## UBE2L3 UBC core domain-containing protein, Gallus gallus

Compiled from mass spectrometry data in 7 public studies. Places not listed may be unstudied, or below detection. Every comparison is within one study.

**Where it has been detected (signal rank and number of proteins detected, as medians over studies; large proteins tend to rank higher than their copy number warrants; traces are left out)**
- midbrain	rank 300 of 5800 (1 study)
- brain	rank 670 of 6300 (1 study)
- liver	rank 890 of 5300 (1 study)
- DT40 cells	rank 1100 of 5100 (2 studies, 850 to 1400)
- bursa of Fabricius (Gallus gallus with Reticuloendotheliosis virus)	rank 1900 of 5600 (1 study)

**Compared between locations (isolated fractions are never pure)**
- migrasomes (collagen) vs cell body — Gallus gallus embryo cells — 1.7× lower (n=3)
- migrasomes (trypsin) vs cell body — Gallus gallus embryo cells — 2.1× lower (n=2)